Sus scrofa WD repeat domain 5 (WDR5) [ENSSSCP00000020292]

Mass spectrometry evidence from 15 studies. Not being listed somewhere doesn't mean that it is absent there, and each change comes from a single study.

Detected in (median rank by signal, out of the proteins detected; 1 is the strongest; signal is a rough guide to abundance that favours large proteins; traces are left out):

- granulosa cells	#1400 of 4300 (1 study)
- pituitary gland	#1800 of 6400 (1 study)
- airway leukocytes	#1200 of 2400 (1 study)
- lung	#1600 of 4200 (2 studies, 1300 to 1800)
- ileum	#1400 of 3300 (1 study)
- peripheral blood mononuclear cells	#1400 of 2800 (1 study)
- pancreatic ductal organoids	#2700 of 8300 (1 study)
- left atrium	#2200 of 5200 (1 study)
- right atrium	#2300 of 5200 (1 study)
- left ventricle	#2200 of 5000 (1 study)
- pancreas	#2700 of 6500 (2 studies, 1900 to 3400)
- right ventricle	#2400 of 5000 (1 study)
- duodenum	#2000 of 3500 (1 study)
- proximal colon	#2100 of 3500 (1 study)
- lung lower lobe	#2200 of 3200 (1 study)
- liver	#3000 of 5600 (1 study)
- anterior pituitary cells	#3300 of 6400 (1 study)
- endometrium	#3400 of 5100 (1 study)
- longissimus dorsi muscle	#3400 of 5100 (1 study)